Escherichia coli mepA – Penicillin-insensitive murein endopeptidase [P0C0T5]

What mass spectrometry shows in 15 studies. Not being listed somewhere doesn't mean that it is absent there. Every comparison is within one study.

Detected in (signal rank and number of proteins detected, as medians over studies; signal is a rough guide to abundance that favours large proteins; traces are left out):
  cultured cells | #1300 of 2300 (11 studies, middle half 1200 to 1700)
  cultured cells (Escherichia coli with Escherichia virus T7) | #1700 of 2700 (1 study)
  biofilm | #1600 of 2400 (1 study)

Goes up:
  uropathogenic Escherichia coli CFT073 cells grown in MOPS glucose minimal medium; aerobic vs anaerobic growth, wild type: 2.1-fold (n=3)
  Escherichia coli K-12 MG1655 cultures; lon E240K suppressor vs rnpA49 parent, both at 40 C: 2.2-fold (n=2)
  Escherichia coli K-12 MG1655 cultures; 5x rnpA49 amplification vs rnpA49 parent, both at 40 C: 3.3-fold (n=2)

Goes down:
  Escherichia coli K-12 cells; valine added vs no addition, editing-deficient IleRS: 1.9-fold (n=4)
  Escherichia coli K-12 cells; norvaline added vs no addition, editing-deficient IleRS: 2.2-fold (n=4)